## 9-Hydroxystearic acid

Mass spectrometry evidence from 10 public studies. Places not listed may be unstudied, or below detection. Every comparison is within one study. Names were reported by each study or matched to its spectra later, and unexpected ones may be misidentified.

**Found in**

- blood plasma (Homo sapiens); 9 studies
- blood serum (Homo sapiens); 1 study

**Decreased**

- high-dose glucagon infusion 4 h vs before infusion [blood plasma of healthy adults with overweight or obesity]: 3.2-fold (n=10)
- melioidosis vs culture-negative suspected infection [blood plasma of adult patients hospitalized with suspected infection and control participants]: 2.3-fold (n=22)